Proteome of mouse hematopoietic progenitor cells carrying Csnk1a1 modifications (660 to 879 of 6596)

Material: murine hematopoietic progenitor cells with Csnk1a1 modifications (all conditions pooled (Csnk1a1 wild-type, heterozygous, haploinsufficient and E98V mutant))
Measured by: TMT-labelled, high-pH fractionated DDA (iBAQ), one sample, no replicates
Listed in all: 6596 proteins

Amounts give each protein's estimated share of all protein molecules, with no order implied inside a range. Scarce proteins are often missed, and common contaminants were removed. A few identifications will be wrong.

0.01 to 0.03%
Aars1
Abce1
Abcf2
Acot1
Acot2
Acot7
Adh5
Aimp1
Aldh18a1
Aldh9a1
Anxa11
Apex1
Arf6
Arl8a
Arl8b
Atad3a
Atl3
Atox1
Atp1a1
Atp1b3
Atp6v0c
Atp6v1a
Bcap29
Bcat2
Bid
Btf3l4
Bzw2
Cad
Calu
Capg
Capza1
Cat
Cbfb
Cd44
Cenpv
Chd4
Chmp1b2
Clpp
Cmpk1
Cnpy2
Copz1
Csde1
Csnk2a1
Csrp1
Cst7
Cyb5a
Cybc1
Dhx15
Dkc1
Dnaja1
Dnajb11
Dpysl2
Dtymk
Dut
Dynll2
Eef1e1
Eif2s2
Eif3b
Eif3c
Eif3d
Eif3e
Eif3g
Eif3i
Eif3j1/Eif3j2
Eif3k
Eif3l
Eif3m
Elob
Eprs1
Erlin2
Esyt1
Etf1
Fabp5
Fasn
Fdps
Fkbp2
Flna
Flnb
Fubp1
Fundc2
Fus
Gart
Glod4
Gmfb
Gmps
Grb2
Hdac1
Hdac2
Hk1
Hk2
Hmox2
Hnrnpul2
Iars1
Idh1
Impdh1
Iqgap1
Kcnab2
Kgd4
Lamp1
Lars1
Lmnb2
Lonp1
Lrpprc
Lsm2
Luc7l
M6pr
Man2b1
Manf
Mapk1
Mat2a
Mpo
Mtdh
Mthfd1
Mthfd2
Mydgf
Nap1l4
Ncf1
Ndufa12
Ndufa13
Ndufa2
Ndufa7
Ndufa8
Ndufb3
Ndufs1
Ndufs3
Ndufs4
Ndufs7
Ndufv1
Nmral1
Nrgn
Nsfl1c
Nudt5
Nutf2
Ola1
Osbpl8
P4ha1
Parp1
Pfdn1
Pgrmc1
Pitrm1
Ppa1
Ppp1ca
Ppp2r1a
Prps1
Psmb4
Psmc1
Psmd1
Psmd2
Psmd6
Psmd7
Psmd8
Psme2
Psme3
Ptrh2
Pycr2
Rab10
Rab18
Rab27a
Rab8a
Rab8b
Rad23b
Rbm3
Rbm39
Rbmx
Rcc1
Rfc4
Rnh1
Rpa1
Rpa3
Rpl22l1
Rpl36
Rpl37a
Rsl1d1
Rsu1
RTRAF
Sae1
Sdcbp
Sf3b3
Shmt1
Skp1
Smarca5
Smc2
Snrpf
Spcs3
Sptan1
Sptbn1
Srp68
Srp72
Srprb
Srsf10
Ssrp1
Stk26
Stoml2
Strap
Sucla2
Suclg2
Sun2
Supt16h
Tapbp
Thrap3
Tln1
Tmem43
Tmx1
Tmx3
Tomm22
Tomm5
Top2a
Top2b
Ube2v1
Ube2v2
Uggt1
Ugt1a7
Uqcr10
Usp5
Vat1
Vps25
Vps4b
Wdr1
Yars1
Znf622